DOCK11 – Dedicator of cytokinesis 11, Gallus gallus [A0A1D5PB65]

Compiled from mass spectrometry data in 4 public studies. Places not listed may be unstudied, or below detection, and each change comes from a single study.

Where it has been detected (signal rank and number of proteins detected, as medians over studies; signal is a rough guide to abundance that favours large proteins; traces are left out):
• bursa of Fabricius (Gallus gallus with Reticuloendotheliosis virus) [no. 2700 of 5600 (1 study)]
• brain [no. 2900 of 6300 (1 study)]
• DT40 cells [no. 3400 of 5100 (2 studies, 2800 to 4100)]